Schizosaccharomyces pombe SPCC162.06c – Uncharacterized protein C162.06c [O74422]

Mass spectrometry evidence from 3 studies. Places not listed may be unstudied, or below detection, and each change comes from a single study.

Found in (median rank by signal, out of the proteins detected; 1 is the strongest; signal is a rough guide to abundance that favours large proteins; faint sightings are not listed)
- cultured cells  #2400 of 3600 (1 study)

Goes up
- Schizosaccharomyces pombe whole-cell lysates; phosphate-free medium for 4 h vs before starvation: 1.5-fold
- Schizosaccharomyces pombe whole-cell lysates; phosphate-free medium for 8 h vs before starvation: 1.9-fold
- Schizosaccharomyces pombe whole-cell lysates; phosphate-free medium for 12 h vs before starvation: 1.9-fold
- Schizosaccharomyces pombe whole-cell lysates; phosphate-free medium for 24 h vs before starvation: 1.6-fold

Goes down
- culture medium of Schizosaccharomyces pombe cells grown in defined synthetic medium for 12 h; phosphate starvation for 12 h vs phosphate-replete medium: 1.7-fold (n=3)